**flhF – Flagella-associated GTP-binding protein in Pseudomonas aeruginosa**

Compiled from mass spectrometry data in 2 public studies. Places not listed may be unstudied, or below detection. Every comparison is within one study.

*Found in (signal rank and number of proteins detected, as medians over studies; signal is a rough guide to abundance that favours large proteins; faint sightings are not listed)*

cultured cells — no. 2300 of 3900 (1 study)

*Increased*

Pseudomonas aeruginosa UCBPP-PA14 cells in MOPS minimal medium; nutrient-replete growth vs 48 h nitrogen starvation: 10-fold (n=4)

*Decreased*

Pseudomonas aeruginosa UCBPP-PA14 cells in MOPS minimal medium; transition to carbon starvation (immediately after switch) vs 48 h nitrogen starvation: 6.3-fold (n=4)
Pseudomonas aeruginosa UCBPP-PA14 cells in MOPS minimal medium; 24 h carbon starvation (after nitrogen starvation) vs 48 h nitrogen starvation: quantified only in Nitrogen starved (n=4)